# PP_3425, Efflux transporter RND family, MFP subunit, Pseudomonas putida

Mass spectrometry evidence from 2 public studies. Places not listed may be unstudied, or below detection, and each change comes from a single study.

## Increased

  isoprenol vs no isoprenol [Pseudomonas putida KT2440 strain HGL0496 cultured in M9 glucose medium]: quantified only in 0496 isoprenol (n=3)
  isoprenol vs no isoprenol [Pseudomonas putida KT2440 strain HGL0500 cultured in M9 glucose medium]: quantified only in 0500 isoprenol (n=3)
  50 uM PQQ vs DMSO, start-phase culture [Pseudomonas putida KT2440 cells]: 1.6× (n=4)